# IFT140 T484M versus wild-type IFT140 interactors in human HEK293 cells

Intraflagellar transport complex A comprises IFT140, IFT122, WDR35, WDR19, TTC21B and IFT43 and drives retrograde ciliary transport. Strep/Flag-tagged IFT140 carrying the ciliopathy-linked T484M substitution and tagged wild-type IFT140 were stably expressed in HEK293 cells and affinity-purified to compare co-purifying proteins.

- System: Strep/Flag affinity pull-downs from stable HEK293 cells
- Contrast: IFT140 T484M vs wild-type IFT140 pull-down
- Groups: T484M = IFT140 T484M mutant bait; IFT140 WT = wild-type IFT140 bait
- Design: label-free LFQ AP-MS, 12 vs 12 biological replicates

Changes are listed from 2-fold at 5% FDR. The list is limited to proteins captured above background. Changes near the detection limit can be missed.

Of 2551 proteins compared, none was higher and 3 lower in “T484M” than in “IFT140 WT”.

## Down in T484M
gene	description	fold	replicates_agreeing	q
IFT122	Intraflagellar transport protein 122 homolog	23×	9/9	8e-05
WDR35	WD repeat-containing protein 35	22×	6/6	0.002
TTC21B	Tetratricopeptide repeat protein 21B	18×	10/10	0.03

IFT122, WDR35 and TTC21B are recovered far less with the T484M bait, while the bait itself is not among the changed proteins. This pattern indicates that the mutant protein is present but largely fails to hold the complex together.